# PE P-36:4

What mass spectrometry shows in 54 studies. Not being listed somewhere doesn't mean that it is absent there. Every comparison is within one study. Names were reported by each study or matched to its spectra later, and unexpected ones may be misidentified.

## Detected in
blood plasma (Homo sapiens)  11 studies
blood serum (Homo sapiens)  5 studies
blood plasma (Mus musculus)  3 studies
retina (Mus musculus)  3 studies
sciatic nerve (Mus musculus)  3 studies
liver (Mus musculus)  3 studies
Huh-7 Lok cells (Homo sapiens)  2 studies
kidney (Mus musculus)  2 studies
eggs (Aedes albopictus)  1 study
MDA-MB-468 cells (Homo sapiens)  1 study
Huh7 cells (Homo sapiens)  1 study
vitreous humor (Homo sapiens)  1 study
subcutaneous adipose tissue (Homo sapiens)  1 study
GSC 8-11 cells (Homo sapiens)  1 study
pancreatic cyst fluid (Homo sapiens)  1 study
skeletal muscle (Homo sapiens)  1 study
muscle (Homo sapiens)  1 study
liver (Homo sapiens)  1 study
BT-549 cells (Homo sapiens)  1 study
prostate (Homo sapiens)  1 study
22Rv1 cells (Homo sapiens)  1 study
umbilical cord blood plasma (Homo sapiens)  1 study
cord blood plasma (Homo sapiens)  1 study
thyroid (Homo sapiens)  1 study
frontal cortex (Homo sapiens)  1 study
mammary epithelial stem-like cells (Homo sapiens)  1 study
embryonic fibroblasts (Mus musculus)  1 study
embryonic stem cells (Mus musculus)  1 study
induced pluripotent stem cells (Mus musculus)  1 study
dorsal root ganglion (Mus musculus)  1 study
macrophages (Mus musculus)  1 study
skeletal muscle (Mus musculus)  1 study
blood serum (Mus musculus)  1 study
entorhinal cortex (Mus musculus)  1 study
primary visual cortex (Mus musculus)  1 study
cortical neurons (Mus musculus)  1 study
heart (Mus musculus)  1 study
blood plasma (Rattus norvegicus)  1 study
supraspinatus muscle (Rattus norvegicus)  1 study
distal colon (Rattus norvegicus)  1 study
colon (Rattus norvegicus)  1 study
intestinal neoplasm (Rattus norvegicus)  1 study
cultured cells (Trypanosoma brucei brucei)  1 study

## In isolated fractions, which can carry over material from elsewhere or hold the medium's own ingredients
blood plasma, HDL (Homo sapiens)  1 study
frontal cortex, extracellular vesicles (Homo sapiens)  1 study
gastrocnemius muscle, mitochondria (Rattus norvegicus)  1 study

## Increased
serum of 250-day-old female mice; high fat diet vs control diet, in Chchd10 S55L mutant mice: 1.5x (n=6)
serum of female C57BL/6J mice bearing subcutaneous tumors; low-fiber purified diet vs chow, both with anti-PD-1: 1.6x (n=8)
left ventricle heart tissue of mice; infarct region 7 days after ischemia/reperfusion vs sham control: 1.8x (n=6)
kidney of mice; db/db diabetic vs db/m control: 1.7x (n=5)
liver biopsies from human patients; cirrhosis vs normal liver: 1.6x (n=20)
left supraspinatus muscle of rats; 10 days after rotator cuff tear vs before tear: 1.7x (n=5)
left supraspinatus muscle of rats; 30 days after rotator cuff tear vs before tear: 1.8x (n=5)
left supraspinatus muscle of rats; 60 days after rotator cuff tear vs before tear: 2x (n=5)